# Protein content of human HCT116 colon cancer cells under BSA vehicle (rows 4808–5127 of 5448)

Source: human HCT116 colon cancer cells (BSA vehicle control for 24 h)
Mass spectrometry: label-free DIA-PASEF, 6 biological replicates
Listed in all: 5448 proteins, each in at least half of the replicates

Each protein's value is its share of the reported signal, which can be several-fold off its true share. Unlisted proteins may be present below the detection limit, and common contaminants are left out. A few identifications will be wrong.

OSBPL10 (Oxysterol-binding protein-related protein 10) [Q9BXB5]: 10 ppm; CHAC2 (Glutathione-specific gamma-glutamylcyclotransferase 2) [Q8WUX2]: 10 ppm; CIAO3 (Cytosolic iron-sulfur assembly component 3) [Q9H6Q4]: 10 ppm, seen in 3 of 6; MICU2 (Calcium uptake protein 2, mitochondrial) [Q8IYU8]: 10 ppm; TRAM2 (Translocating chain-associated membrane protein 2) [Q15035]: 10 ppm, seen in 5 of 6; NECTIN3 (Nectin-3) [Q9NQS3]: 10 ppm, seen in 5 of 6; MMADHC (Cobalamin trafficking protein CblD) [Q9H3L0]: 10 ppm, seen in 5 of 6; ZFC3H1 (Zinc finger C3H1 domain-containing protein) [O60293]: 10 ppm; LACTB (Serine beta-lactamase-like protein LACTB, mitochondrial) [P83111]: 10 ppm; MOCS2 (Molybdopterin synthase catalytic subunit) [O96007]: 10 ppm; EPHB4 (Ephrin type-B receptor 4) [P54760]: 10 ppm; RMND5A (E3 ubiquitin-protein transferase RMND5A) [Q9H871]: 10 ppm; SDE2 (Splicing regulator SDE2) [Q6IQ49]: 10 ppm; VPS41 (Vacuolar protein sorting-associated protein 41 homolog) [P49754]: 10 ppm; STBD1 (Starch-binding domain-containing protein 1) [O95210]: 10 ppm; NT5C3B (7-methylguanosine phosphate-specific 5'-nucleotidase) [Q969T7]: 10 ppm, seen in 5 of 6; PLXNA1 (Plexin-A1) [Q9UIW2]: 10 ppm; ARHGAP8 (Rho GTPase-activating protein 8) [P85298]: 10 ppm; ZYG11B (Protein zyg-11 homolog B) [Q9C0D3]: 10 ppm; PTRH1 (Peptidyl-tRNA hydrolase) [Q86Y79]: 10 ppm; BRIP1 (Fanconi anemia group J protein) [Q9BX63]: 10 ppm; FRAS1 (Extracellular matrix organizing protein FRAS1) [Q86XX4]: 10 ppm; PRPF18 (Pre-mRNA-splicing factor 18) [Q99633]: 10 ppm; POGK (Pogo transposable element with KRAB domain) [Q9P215]: 10 ppm; MTMR14 (Phosphatidylinositol-3,5-bisphosphate 3-phosphatase MTMR14) [Q8NCE2]: 10 ppm; CDCA2 (Cell division cycle-associated protein 2) [Q69YH5]: 10 ppm; ACP2 (Lysosomal acid phosphatase) [P11117]: 10 ppm.
USP32 (Ubiquitin carboxyl-terminal hydrolase 32) [Q8NFA0]: 10 ppm; ZNF609 (Zinc finger protein 609) [O15014]: 10 ppm; SULT1A3/SULT1A4 (Sulfotransferase 1A3) [P0DMM9]: 10 ppm, seen in 5 of 6; PLA2G4A (Cytosolic phospholipase A2) [P47712]: 10 ppm; PARVB (Beta-parvin) [Q9HBI1]: 10 ppm; DAGLB (Diacylglycerol lipase-beta) [Q8NCG7]: 10 ppm; CAMK4 (Calcium/calmodulin-dependent protein kinase type IV) [Q16566]: 10 ppm, seen in 4 of 6; TXN2 (Thioredoxin, mitochondrial) [Q99757]: 10 ppm; LDLRAP1 (Low density lipoprotein receptor adapter protein 1) [Q5SW96]: 10 ppm; OMA1 (Metalloendopeptidase OMA1, mitochondrial) [Q96E52]: 10 ppm, seen in 5 of 6; RAD51 (DNA repair protein RAD51 homolog 1) [Q06609]: 10 ppm; CAMSAP2 (Calmodulin-regulated spectrin-associated protein 2) [Q08AD1]: 10 ppm; CASP6 (Caspase-6) [P55212]: 10 ppm; CCDC50 (Coiled-coil domain-containing protein 50) [Q8IVM0]: 10 ppm; KCTD10 (BTB/POZ domain-containing adapter for CUL3-mediated RhoA degradation protein 3) [Q9H3F6]: 10 ppm; XXYLT1 (Xyloside xylosyltransferase 1) [Q8NBI6]: 10 ppm; DDR1 (Epithelial discoidin domain-containing receptor 1) [Q08345]: 9.9 ppm, seen in 4 of 6; FSD1 (Fibronectin type III and SPRY domain-containing protein 1) [Q9BTV5]: 9.9 ppm; FBXO11 (F-box only protein 11) [Q86XK2]: 9.9 ppm; OSBPL2 (Oxysterol-binding protein-related protein 2) [Q9H1P3]: 9.9 ppm; TDG (G/T mismatch-specific thymine DNA glycosylase) [Q13569]: 9.9 ppm; AP5Z1 (AP-5 complex subunit zeta-1) [O43299]: 9.9 ppm; GGT1 (Glutathione hydrolase 1 proenzyme) [P19440]: 9.9 ppm; PLOD2 (Procollagen-lysine,2-oxoglutarate 5-dioxygenase 2) [O00469]: 9.8 ppm; TDRD3 (Tudor domain-containing protein 3) [Q9H7E2]: 9.8 ppm; APPL2 (DCC-interacting protein 13-beta) [Q8NEU8]: 9.8 ppm; RABL2A/RABL2B (Rab-like protein 2A) [Q9UBK7]: 9.8 ppm.
NBEAL2 (Neurobeachin-like protein 2) [Q6ZNJ1]: 9.8 ppm, seen in 4 of 6; BMI1 (Polycomb complex protein BMI-1) [P35226]: 9.8 ppm, seen in 5 of 6; PPM1F (Protein phosphatase 1F) [P49593]: 9.7 ppm, seen in 3 of 6; SLFN5 (Schlafen family member 5) [Q08AF3]: 9.7 ppm, seen in 5 of 6; TNFRSF6B (Tumor necrosis factor receptor superfamily member 6B) [O95407]: 9.7 ppm, seen in 4 of 6; UBE2J2 (Ubiquitin-conjugating enzyme E2 J2) [Q8N2K1]: 9.7 ppm; ADAT3 (Probable inactive tRNA-specific adenosine deaminase-like protein 3) [Q96EY9]: 9.7 ppm; ZMYM3 (Zinc finger MYM-type protein 3) [Q14202]: 9.6 ppm, seen in 5 of 6; TGS1 (Trimethylguanosine synthase) [Q96RS0]: 9.6 ppm; TRAPPC11 (Trafficking protein particle complex subunit 11) [Q7Z392]: 9.6 ppm; TAF7 (Transcription initiation factor TFIID subunit 7) [Q15545]: 9.6 ppm, seen in 3 of 6; STK35 (Serine/threonine-protein kinase 35) [Q8TDR2]: 9.6 ppm; ZDHHC5 (Palmitoyltransferase ZDHHC5) [Q9C0B5]: 9.5 ppm; ACAD11 (Acyl-CoA dehydrogenase family member 11) [Q709F0]: 9.5 ppm; SERPINE2 (Glia-derived nexin) [P07093]: 9.5 ppm; BRMS1 (Breast cancer metastasis-suppressor 1) [Q9HCU9]: 9.5 ppm, seen in 5 of 6; ARHGEF5 (Rho guanine nucleotide exchange factor 5) [Q12774]: 9.5 ppm; RECQL4 (ATP-dependent DNA helicase Q4) [O94761]: 9.5 ppm; MEAK7 (MTOR-associated protein MEAK7) [Q6P9B6]: 9.5 ppm; TIMM29 (Mitochondrial import inner membrane translocase subunit Tim29) [Q9BSF4]: 9.5 ppm, seen in 4 of 6; ZNHIT2 (Zinc finger HIT domain-containing protein 2) [Q9UHR6]: 9.5 ppm, seen in 4 of 6; LPGAT1 (Acyl-CoA:lysophosphatidylglycerol acyltransferase 1) [Q92604]: 9.4 ppm; RAPGEF6 (Rap guanine nucleotide exchange factor 6) [Q8TEU7]: 9.4 ppm; SPNS1 (Protein spinster homolog 1) [Q9H2V7]: 9.4 ppm; HERC5 (E3 ISG15--protein ligase HERC5) [Q9UII4]: 9.4 ppm; PRXL2B (Prostamide/prostaglandin F synthase) [Q8TBF2]: 9.4 ppm; KLHL9 (Kelch-like protein 9) [Q9P2J3]: 9.4 ppm.
EPB41L1 (Band 4.1-like protein 1) [Q9H4G0]: 9.4 ppm; DOCK6 (Dedicator of cytokinesis protein 6) [Q96HP0]: 9.4 ppm, seen in 4 of 6; TTF1 (Transcription termination factor 1) [Q15361]: 9.4 ppm; SAMD9 (Sterile alpha motif domain-containing protein 9) [Q5K651]: 9.4 ppm, seen in 5 of 6; MVK (Mevalonate kinase) [Q03426]: 9.3 ppm; TNFAIP2 (Tumor necrosis factor alpha-induced protein 2) [Q03169]: 9.3 ppm; NIPSNAP3A (Protein NipSnap homolog 3A) [Q9UFN0]: 9.3 ppm, seen in 5 of 6; NHEJ1 (Non-homologous end-joining factor 1) [Q9H9Q4]: 9.3 ppm; POSTN (Periostin) [Q15063]: 9.3 ppm, seen in 5 of 6; TDRD7 (Tudor domain-containing protein 7) [Q8NHU6]: 9.3 ppm; THADA (tRNA (32-2'-O)-methyltransferase regulator THADA) [Q6YHU6]: 9.3 ppm; TESC (Calcineurin B homologous protein 3) [Q96BS2]: 9.3 ppm; TEDC1 (Tubulin epsilon and delta complex protein 1) [Q86SX3]: 9.3 ppm; PRKCZ (Protein kinase C zeta type) [Q05513]: 9.2 ppm; KDM1B (Lysine-specific histone demethylase 2) [Q8NB78]: 9.2 ppm; SMG6 (Telomerase-binding protein EST1A) [Q86US8]: 9.2 ppm; TP53BP2 (Apoptosis-stimulating of p53 protein 2) [Q13625]: 9.2 ppm; NRM (Nurim) [Q8IXM6]: 9.2 ppm, seen in 5 of 6; ANAPC10 (Anaphase-promoting complex subunit 10) [Q9UM13]: 9.2 ppm, seen in 5 of 6; GIT2 (ARF GTPase-activating protein GIT2) [Q14161]: 9.2 ppm, seen in 5 of 6; CLSPN (Claspin) [Q9HAW4]: 9.2 ppm, seen in 4 of 6; TARBP2 (RISC-loading complex subunit TARBP2) [Q15633]: 9.2 ppm, seen in 5 of 6; PUS7L (Pseudouridylate synthase PUS7L) [Q9H0K6]: 9.1 ppm; FHIP1B (FHF complex subunit HOOK-interacting protein 1B) [Q8N612]: 9.1 ppm, seen in 5 of 6; LRRC8E (Volume-regulated anion channel subunit LRRC8E) [Q6NSJ5]: 9.1 ppm; SNX30 (Sorting nexin-30) [Q5VWJ9]: 9.1 ppm; B2M (Beta-2-microglobulin) [P61769]: 9.1 ppm, seen in 5 of 6.
CAP2 (Adenylyl cyclase-associated protein 2) [P40123]: 9.1 ppm; BIRC3 (Baculoviral IAP repeat-containing protein 3) [Q13489]: 9.1 ppm, seen in 5 of 6; LENG8 (Leukocyte receptor cluster member 8) [Q96PV6]: 9.1 ppm; DUSP4 (Dual specificity protein phosphatase 4) [Q13115]: 9 ppm; PAPOLG (Poly(A) polymerase gamma) [Q9BWT3]: 9 ppm; RAB5IF (GEL complex subunit OPTI) [Q9BUV8]: 9 ppm; PEX1 (Peroxisomal ATPase PEX1) [O43933]: 9 ppm; WASHC3 (WASH complex subunit 3) [Q9Y3C0]: 9 ppm; MST1R (Macrophage-stimulating protein receptor) [Q04912]: 9 ppm; ZC3H18 (Zinc finger CCCH domain-containing protein 18) [Q86VM9]: 9 ppm, seen in 5 of 6; CIZ1 (Cip1-interacting zinc finger protein) [Q9ULV3]: 8.9 ppm, seen in 4 of 6; COMMD9 (COMM domain-containing protein 9) [Q9P000]: 8.9 ppm; ALG10/ALG10B (Dol-P-Glc:Glc(2)Man(9)GlcNAc(2)-PP-Dol alpha-1,2-glucosyltransferase) [Q5BKT4]: 8.9 ppm; TMF1 (TATA element modulatory factor) [P82094]: 8.9 ppm; MRPL30 (Large ribosomal subunit protein uL30m) [Q8TCC3]: 8.9 ppm; CDC6 (Cell division control protein 6 homolog) [Q99741]: 8.9 ppm, seen in 3 of 6; FBXO38 (F-box only protein 38) [Q6PIJ6]: 8.9 ppm, seen in 4 of 6; GUK1 (Guanylate kinase) [Q16774]: 8.9 ppm, seen in 5 of 6; TRAPPC9 (Trafficking protein particle complex subunit 9) [Q96Q05]: 8.9 ppm; SEC14L4 (SEC14-like protein 4) [Q9UDX3]: 8.9 ppm; CHDH (Choline dehydrogenase, mitochondrial) [Q8NE62]: 8.9 ppm; P3H4 (Endoplasmic reticulum protein SC65) [Q92791]: 8.9 ppm; HELZ (Probable helicase with zinc finger domain) [P42694]: 8.9 ppm; KNL1 (Outer kinetochore KNL1 complex subunit KNL1) [Q8NG31]: 8.9 ppm; DENND11 (DENN domain-containing protein 11) [A4D1U4]: 8.8 ppm; MAFG (Transcription factor MafG) [O15525]: 8.8 ppm, seen in 5 of 6; HOMER1 (Homer protein homolog 1) [Q86YM7]: 8.8 ppm.
HMGN5 (High mobility group nucleosome-binding domain-containing protein 5) [P82970]: 8.8 ppm; KDM3A (Lysine-specific demethylase 3A) [Q9Y4C1]: 8.8 ppm; COPRS (Coordinator of PRMT5 and differentiation stimulator) [Q9NQ92]: 8.8 ppm, seen in 4 of 6; ENOSF1 (Mitochondrial enolase superfamily member 1) [Q7L5Y1]: 8.8 ppm; CYFIP2 (Cytoplasmic FMR1-interacting protein 2) [Q96F07]: 8.8 ppm; SRGAP2 (SLIT-ROBO Rho GTPase-activating protein 2) [O75044]: 8.8 ppm; ESCO2 (N-acetyltransferase ESCO2) [Q56NI9]: 8.8 ppm, seen in 5 of 6; USP4 (Ubiquitin carboxyl-terminal hydrolase 4) [Q13107]: 8.7 ppm, seen in 5 of 6; SERPINF1 (Pigment epithelium-derived factor) [P36955]: 8.7 ppm, seen in 5 of 6; MRPL50 (Large ribosomal subunit protein mL50) [Q8N5N7]: 8.7 ppm; TXNRD2 (Thioredoxin reductase 2, mitochondrial) [Q9NNW7]: 8.7 ppm; IKBKB (Inhibitor of nuclear factor kappa-B kinase subunit beta) [O14920]: 8.7 ppm, seen in 5 of 6; NPRL3 (GATOR1 complex protein NPRL3) [Q12980]: 8.7 ppm; MSL2 (E3 ubiquitin-protein ligase MSL2) [Q9HCI7]: 8.7 ppm; ARID1B (AT-rich interactive domain-containing protein 1B) [Q8NFD5]: 8.7 ppm; ATRIP (ATR-interacting protein) [Q8WXE1]: 8.7 ppm; LGALSL (Galectin-related protein) [Q3ZCW2]: 8.7 ppm; POLB (DNA polymerase beta) [P06746]: 8.6 ppm, seen in 5 of 6; SLC12A7 (Solute carrier family 12 member 7) [Q9Y666]: 8.6 ppm; NCOR2 (Nuclear receptor corepressor 2) [Q9Y618]: 8.6 ppm; MAP4K5 (Mitogen-activated protein kinase kinase kinase kinase 5) [Q9Y4K4]: 8.6 ppm; PI4KB (Phosphatidylinositol 4-kinase beta) [Q9UBF8]: 8.6 ppm; ZBTB43 (Zinc finger and BTB domain-containing protein 43) [O43298]: 8.6 ppm; MANBA (Beta-mannosidase) [O00462]: 8.6 ppm, seen in 5 of 6; CDCA5 (Sororin) [Q96FF9]: 8.6 ppm, seen in 5 of 6; RBSN (Rabenosyn-5) [Q9H1K0]: 8.6 ppm, seen in 5 of 6; REXO4 (RNA exonuclease 4) [Q9GZR2]: 8.5 ppm.
AMBRA1 (Activating molecule in BECN1-regulated autophagy protein 1) [Q9C0C7]: 8.5 ppm; USP34 (Ubiquitin carboxyl-terminal hydrolase 34) [Q70CQ2]: 8.5 ppm; CHSY1 (Chondroitin sulfate synthase 1) [Q86X52]: 8.5 ppm, seen in 4 of 6; COA1 (Cytochrome c oxidase assembly factor 1 homolog) [Q9GZY4]: 8.5 ppm, seen in 5 of 6; TRIM11 (E3 ubiquitin-protein ligase TRIM11) [Q96F44]: 8.5 ppm; DNAAF2 (Protein kintoun) [Q9NVR5]: 8.5 ppm; MEF2D (Myocyte-specific enhancer factor 2D) [Q14814]: 8.5 ppm; HOMER3 (Homer protein homolog 3) [Q9NSC5]: 8.5 ppm; BLM (RecQ-like DNA helicase BLM) [P54132]: 8.5 ppm; RASA3 (Ras GTPase-activating protein 3) [Q14644]: 8.5 ppm; UBAP1 (Ubiquitin-associated protein 1) [Q9NZ09]: 8.5 ppm; GDAP2 (Ganglioside-induced differentiation-associated protein 2) [Q9NXN4]: 8.4 ppm; MICAL2 ([F-actin]-monooxygenase MICAL2) [O94851]: 8.4 ppm; KIAA1671 (Uncharacterized protein KIAA1671) [Q9BY89]: 8.4 ppm; E2F4 (Transcription factor E2F4) [Q16254]: 8.4 ppm, seen in 5 of 6; TBC1D22A (TBC1 domain family member 22A) [Q8WUA7]: 8.4 ppm; CDC25C (M-phase inducer phosphatase 3) [P30307]: 8.4 ppm; GPCPD1 (Glycerophosphocholine phosphodiesterase GPCPD1) [Q9NPB8]: 8.4 ppm; TNRC6A (Trinucleotide repeat-containing gene 6A protein) [Q8NDV7]: 8.4 ppm, seen in 5 of 6; TJP3 (Tight junction protein ZO-3) [O95049]: 8.4 ppm; EPHA1 (Ephrin type-A receptor 1) [P21709]: 8.4 ppm; PTOV1 (Prostate tumor-overexpressed gene 1 protein) [Q86YD1]: 8.4 ppm; ACOT11 (Acyl-coenzyme A thioesterase 11) [Q8WXI4]: 8.4 ppm; NME6 (Nucleoside diphosphate kinase 6) [O75414]: 8.3 ppm; KLHL22 (Kelch-like protein 22) [Q53GT1]: 8.3 ppm, seen in 5 of 6; DHX35 (Probable ATP-dependent RNA helicase DHX35) [Q9H5Z1]: 8.3 ppm; GOLGA1 (Golgin subfamily A member 1) [Q92805]: 8.3 ppm, seen in 5 of 6.
PPP1R21 (Protein phosphatase 1 regulatory subunit 21) [Q6ZMI0]: 8.3 ppm, seen in 5 of 6; FARP1 (FERM, ARHGEF and pleckstrin domain-containing protein 1) [Q9Y4F1]: 8.3 ppm; MVB12A (Multivesicular body subunit 12A) [Q96EY5]: 8.3 ppm, seen in 4 of 6; FBXO4 (F-box only protein 4) [Q9UKT5]: 8.2 ppm, seen in 5 of 6; MSI1 (RNA-binding protein Musashi homolog 1) [O43347]: 8.2 ppm; PPHLN1 (Periphilin-1) [Q8NEY8]: 8.2 ppm, seen in 5 of 6; MEX3D (RNA-binding protein MEX3D) [Q86XN8]: 8.2 ppm; MTMR9 (Myotubularin-related protein 9) [Q96QG7]: 8.2 ppm; CYB5R4 (Cytochrome b5 reductase 4) [Q7L1T6]: 8.2 ppm; ANK3 (Ankyrin-3) [Q12955]: 8.2 ppm; MCRS1 (Microspherule protein 1) [Q96EZ8]: 8.2 ppm, seen in 4 of 6; RAD17 (Cell cycle checkpoint protein RAD17) [O75943]: 8.1 ppm, seen in 5 of 6; TGOLN2 (Trans-Golgi network integral membrane protein 2) [O43493]: 8.1 ppm; TBC1D8B (TBC1 domain family member 8B) [Q0IIM8]: 8.1 ppm, seen in 5 of 6; ACOX3 (Peroxisomal acyl-coenzyme A oxidase 3) [O15254]: 8.1 ppm; CD99 (CD99 antigen) [P14209]: 8.1 ppm; CASKIN2 (Caskin-2) [Q8WXE0]: 8.1 ppm; PARS2 (Probable proline--tRNA ligase, mitochondrial) [Q7L3T8]: 8.1 ppm, seen in 5 of 6; MIS12 (Protein MIS12 homolog) [Q9H081]: 8.1 ppm; ARMH3 (Armadillo-like helical domain-containing protein 3) [Q5T2E6]: 8.1 ppm; GMEB1 (Glucocorticoid modulatory element-binding protein 1) [Q9Y692]: 8.1 ppm; PTPMT1 (Phosphatidylglycerophosphatase and protein-tyrosine phosphatase 1) [Q8WUK0]: 8.1 ppm; ARHGAP5 (Rho GTPase-activating protein 5) [Q13017]: 8 ppm; STK11 (Serine/threonine-protein kinase STK11) [Q15831]: 8 ppm; ATP6V0A2 (V-type proton ATPase 116 kDa subunit a 2) [Q9Y487]: 8 ppm; ZC3H4 (Zinc finger CCCH domain-containing protein 4) [Q9UPT8]: 8 ppm; NDUFAF1 (Complex I intermediate-associated protein 30, mitochondrial) [Q9Y375]: 8 ppm.
KIDINS220 (Kinase D-interacting substrate of 220 kDa) [Q9ULH0]: 7.9 ppm; PHKA2 (Phosphorylase b kinase regulatory subunit alpha, liver isoform) [P46019]: 7.9 ppm; TAF5L (TAF5-like RNA polymerase II p300/CBP-associated factor-associated factor 65 kDa subunit 5L) [O75529]: 7.9 ppm, seen in 5 of 6; DYRK1A (Dual specificity tyrosine-phosphorylation-regulated kinase 1A) [Q13627]: 7.9 ppm; MICAL3 ([F-actin]-monooxygenase MICAL3) [Q7RTP6]: 7.9 ppm, seen in 5 of 6; VPS37A (Vacuolar protein sorting-associated protein 37A) [Q8NEZ2]: 7.9 ppm; SOD2 (Superoxide dismutase [Mn], mitochondrial) [P04179]: 7.9 ppm, seen in 5 of 6; GPAM (Glycerol-3-phosphate acyltransferase 1, mitochondrial) [Q9HCL2]: 7.9 ppm; CAMSAP3 (Calmodulin-regulated spectrin-associated protein 3) [Q9P1Y5]: 7.8 ppm; REEP3 (Receptor expression-enhancing protein 3) [Q6NUK4]: 7.8 ppm; ITSN1 (Intersectin-1) [Q15811]: 7.8 ppm; EFCAB14 (EF-hand calcium-binding domain-containing protein 14) [O75071]: 7.8 ppm; SH2D3A (SH2 domain-containing protein 3A) [Q9BRG2]: 7.8 ppm, seen in 5 of 6; ZNF574 (Zinc finger protein 574) [Q6ZN55]: 7.7 ppm, seen in 5 of 6; WAC (WW domain-containing adapter protein with coiled-coil) [Q9BTA9]: 7.7 ppm; PROM1 (Prominin-1) [O43490]: 7.7 ppm; MRFAP1 (MORF4 family-associated protein 1) [Q9Y605]: 7.7 ppm; PRKCA (Protein kinase C alpha type) [P17252]: 7.7 ppm, seen in 4 of 6; TRMT10A (tRNA methyltransferase 10 homolog A) [Q8TBZ6]: 7.7 ppm; MASTL (Serine/threonine-protein kinase greatwall) [Q96GX5]: 7.6 ppm, seen in 5 of 6; ASAP1 (Arf-GAP with SH3 domain, ANK repeat and PH domain-containing protein 1) [Q9ULH1]: 7.6 ppm, seen in 5 of 6; SUFU (Suppressor of fused homolog) [Q9UMX1]: 7.6 ppm; HTT (Huntingtin) [P42858]: 7.6 ppm; CENPS (Centromere protein S) [Q8N2Z9]: 7.6 ppm, seen in 4 of 6; ERICH5 (Glutamate-rich protein 5) [Q6P6B1]: 7.6 ppm; RAB3IL1 (Guanine nucleotide exchange factor for Rab-3A) [Q8TBN0]: 7.6 ppm, seen in 5 of 6; RASSF7 (Ras association domain-containing protein 7) [Q02833]: 7.6 ppm, seen in 4 of 6.
OXR1 (Oxidation resistance protein 1) [Q8N573]: 7.6 ppm, seen in 5 of 6; MAP3K7 (Mitogen-activated protein kinase kinase kinase 7) [O43318]: 7.5 ppm; RNF170 (E3 ubiquitin-protein ligase RNF170) [Q96K19]: 7.5 ppm; TRIM16 (Tripartite motif-containing protein 16) [O95361]: 7.5 ppm; STAMBPL1 (AMSH-like protease) [Q96FJ0]: 7.5 ppm, seen in 3 of 6; GRB10 (Growth factor receptor-bound protein 10) [Q13322]: 7.4 ppm, seen in 5 of 6; RAPH1 (Ras-associated and pleckstrin homology domains-containing protein 1) [Q70E73]: 7.4 ppm, seen in 4 of 6; RGP1 (RAB6A-GEF complex partner protein 2) [Q92546]: 7.4 ppm, seen in 5 of 6; RC3H1 (Roquin-1) [Q5TC82]: 7.4 ppm; FAM8A1 (Protein FAM8A1) [Q9UBU6]: 7.4 ppm; RIMOC1 (RAB7A-interacting MON1-CCZ1 complex subunit 1) [A6NDU8]: 7.4 ppm, seen in 5 of 6; DNASE2 (Deoxyribonuclease-2-alpha) [O00115]: 7.3 ppm, seen in 4 of 6; ZWILCH (Protein zwilch homolog) [Q9H900]: 7.3 ppm, seen in 5 of 6; CAMK1 (Calcium/calmodulin-dependent protein kinase type 1) [Q14012]: 7.3 ppm; OPLAH (5-oxoprolinase) [O14841]: 7.3 ppm; MYCBP2 (E3 ubiquitin-protein ligase MYCBP2) [O75592]: 7.3 ppm, seen in 5 of 6; MBLAC2 (Acyl-coenzyme A thioesterase MBLAC2) [Q68D91]: 7.2 ppm, seen in 5 of 6; SMYD2 (N-lysine methyltransferase SMYD2) [Q9NRG4]: 7.2 ppm; CRYBG3 (Very large A-kinase anchor protein) [Q68DQ2]: 7.2 ppm, seen in 5 of 6; BLOC1S3 (Biogenesis of lysosome-related organelles complex 1 subunit 3) [Q6QNY0]: 7.2 ppm; YEATS4 (YEATS domain-containing protein 4) [O95619]: 7.2 ppm; SCML2 (Sex comb on midleg-like protein 2) [Q9UQR0]: 7.2 ppm; DOK1 (Docking protein 1) [Q99704]: 7.1 ppm, seen in 5 of 6; NUDT15 (Nucleotide triphosphate diphosphatase NUDT15) [Q9NV35]: 7.1 ppm; FIGNL1 (Fidgetin-like protein 1) [Q6PIW4]: 7.1 ppm, seen in 5 of 6; PNPLA2 (Patatin-like phospholipase domain-containing protein 2) [Q96AD5]: 7.1 ppm, seen in 5 of 6; BCAR3 (Breast cancer anti-estrogen resistance protein 3) [O75815]: 7.1 ppm, seen in 4 of 6.
MED10 (Mediator of RNA polymerase II transcription subunit 10) [Q9BTT4]: 7.1 ppm, seen in 5 of 6; MECP2 (Methyl-CpG-binding protein 2) [P51608]: 7.1 ppm; ARB2A (Cotranscriptional regulator ARB2A) [Q8WUF8]: 7 ppm, seen in 4 of 6; CEP192 (Centrosomal protein of 192 kDa) [Q8TEP8]: 7 ppm, seen in 5 of 6; TRIO (Triple functional domain protein) [O75962]: 7 ppm; BRD9 (Bromodomain-containing protein 9) [Q9H8M2]: 7 ppm; TACC2 (Transforming acidic coiled-coil-containing protein 2) [O95359]: 7 ppm, seen in 4 of 6; PLD2 (Phospholipase D2) [O14939]: 7 ppm, seen in 5 of 6; PHKB (Phosphorylase b kinase regulatory subunit beta) [Q93100]: 7 ppm; H1-5 (Histone H1.5) [P16401]: 6.9 ppm, seen in 4 of 6; ZNF143 (Zinc finger protein 143) [P52747]: 6.9 ppm; TOR2A (Torsin-2A) [Q5JU69]: 6.9 ppm, seen in 5 of 6; HJURP (Holliday junction recognition protein) [Q8NCD3]: 6.9 ppm; ANKRD13A (Ankyrin repeat domain-containing protein 13A) [Q8IZ07]: 6.9 ppm; TRMT11 (tRNA (guanine(10)-N(2))-methyltransferase TRMT11) [Q7Z4G4]: 6.9 ppm; AFAP1 (Actin filament-associated protein 1) [Q8N556]: 6.9 ppm; AKAP13 (A-kinase anchor protein 13) [Q12802]: 6.8 ppm; AKAP9 (A-kinase anchor protein 9) [Q99996]: 6.8 ppm; HDAC4 (Histone deacetylase 4) [P56524]: 6.8 ppm, seen in 5 of 6; TAF1C (TATA box-binding protein-associated factor RNA polymerase I subunit C) [Q15572]: 6.8 ppm, seen in 5 of 6; KCTD14 (BTB/POZ domain-containing protein KCTD14) [Q9BQ13]: 6.8 ppm; CPPED1 (Serine/threonine-protein phosphatase CPPED1) [Q9BRF8]: 6.8 ppm; GGPS1 (Geranylgeranyl pyrophosphate synthase) [O95749]: 6.8 ppm; CRTC3 (CREB-regulated transcription coactivator 3) [Q6UUV7]: 6.8 ppm, seen in 5 of 6; TACSTD2 (Tumor-associated calcium signal transducer 2) [P09758]: 6.8 ppm, seen in 5 of 6; GTPBP6 (Putative GTP-binding protein 6) [O43824]: 6.8 ppm; STK17B (Serine/threonine-protein kinase 17B) [O94768]: 6.7 ppm.
NCK2 (Cytoplasmic protein NCK2) [O43639]: 6.7 ppm; FAM210A (Protein FAM210A) [Q96ND0]: 6.7 ppm, seen in 4 of 6; SP3 (Transcription factor Sp3) [Q02447]: 6.7 ppm, seen in 5 of 6; CENPU (Centromere protein U) [Q71F23]: 6.7 ppm, seen in 5 of 6; POLR3E (DNA-directed RNA polymerase III subunit RPC5) [Q9NVU0]: 6.7 ppm, seen in 5 of 6; MCCC1 (Methylcrotonoyl-CoA carboxylase subunit alpha, mitochondrial) [Q96RQ3]: 6.6 ppm; N4BP1 (NEDD4-binding protein 1) [O75113]: 6.6 ppm; TRUB2 (Pseudouridylate synthase TRUB2, mitochondrial) [O95900]: 6.6 ppm; PDK1 ([Pyruvate dehydrogenase (acetyl-transferring)] kinase isozyme 1, mitochondrial) [Q15118]: 6.6 ppm, seen in 5 of 6; SPECC1 (Cytospin-B) [Q5M775]: 6.6 ppm, seen in 4 of 6; PRR14L (Protein PRR14L) [Q5THK1]: 6.6 ppm, seen in 4 of 6; RPS6KA5 (Ribosomal protein S6 kinase alpha-5) [O75582]: 6.6 ppm; LYRM2 (LYR motif-containing protein 2) [Q9NU23]: 6.6 ppm; ULK3 (Serine/threonine-protein kinase ULK3) [Q6PHR2]: 6.6 ppm, seen in 3 of 6; NPEPL1 (Probable aminopeptidase NPEPL1) [Q8NDH3]: 6.6 ppm; DHRS11 (Dehydrogenase/reductase SDR family member 11) [Q6UWP2]: 6.6 ppm; EMSY (BRCA2-interacting transcriptional repressor EMSY) [Q7Z589]: 6.6 ppm; ABL1 (Tyrosine-protein kinase ABL1) [P00519]: 6.6 ppm, seen in 5 of 6; ICAM1 (Intercellular adhesion molecule 1) [P05362]: 6.6 ppm; GULP1 (PTB domain-containing engulfment adapter protein 1) [Q9UBP9]: 6.5 ppm, seen in 5 of 6; DDX59 (Probable ATP-dependent RNA helicase DDX59) [Q5T1V6]: 6.5 ppm; SYNJ2 (Synaptojanin-2) [O15056]: 6.5 ppm, seen in 5 of 6; SIPA1L3 (Signal-induced proliferation-associated 1-like protein 3) [O60292]: 6.5 ppm, seen in 4 of 6.